**Compounds identified in dissolved organic matter from southern California coastal and estuarine waters**

Water was sampled from the Tijuana River estuary, Imperial Beach and Scripps Pier in early to mid 2019. Its dissolved organic matter was concentrated by solid-phase extraction on PPL resin and analysed by non-targeted liquid chromatography with tandem mass spectrometry. Compounds were named by matching fragment spectra to reference libraries. The Tijuana River carries untreated sewage into the estuary and nearby coastal waters.

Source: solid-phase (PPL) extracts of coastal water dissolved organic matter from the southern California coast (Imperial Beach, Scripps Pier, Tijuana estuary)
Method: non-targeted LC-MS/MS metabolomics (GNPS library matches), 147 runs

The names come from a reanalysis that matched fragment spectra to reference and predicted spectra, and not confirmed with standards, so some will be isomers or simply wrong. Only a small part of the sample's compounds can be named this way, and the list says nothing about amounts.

| name | runs found in |
| --- | --- |
| Loliolide | 140/147 |
| Dihydroactinidiolide | 135/147 |
| Gabapentin | 70/147 |
| Coelenteramide | 67/147 |
| Bezafibrate | 65/147 |
| 4-Acetamidoantipyrine | 52/147 |
| Benzoylecgonine | 51/147 |
| Losartan carboxylic acid | 49/147 |
| Ethyl 3-(N-butylacetamido)propionate | 47/147 |
| Domoic acid | 34/147 |
| Lumichrome | 34/147 |
| Cocaine | 32/147 |
| Glycocholic acid | 22/147 |
| N6-Succinyladenosine | 21/147 |
| N6-Threonylcarbamoyladenosine | 20/147 |
| Phenylacetylglutamine | 20/147 |
| Piperine | 17/147 |
| 7-Diethylamino-4-methylcoumarin | 12/147 |
| Tetrahydroharman-3-carboxylic acid | 12/147 |
| 10,11-Dihydro-10,11-dihydroxycarbamazepine | 10/147 |
| 4-Formylaminoantipyrine | 10/147 |
| Acetyl-sulfamethoxazole | 10/147 |
| Cortisone | 10/147 |
| Threohydrobupropion | 9/147 |
| 1,4a-Dimethyl-9-oxo-7-propan-2-yl-3,4,10,10a-tetrahydro-2H-phenanthrene-1-carboxylic acid | 8/147 |

Marine compounds include the carotenoid breakdown products loliolide and dihydroactinidiolide, the bioluminescence product coelenteramide and the diatom toxin domoic acid. Many of the other matches are pharmaceuticals or their human metabolites, which mark sewage input. Examples are gabapentin, bezafibrate, the metamizole metabolites 4-acetamidoantipyrine and 4-formylaminoantipyrine, losartan carboxylic acid, a carbamazepine diol, acetyl-sulfamethoxazole and the cocaine metabolite benzoylecgonine. Phenylacetylglutamine, a urinary metabolite, and glycocholic acid, a bile acid, point the same way.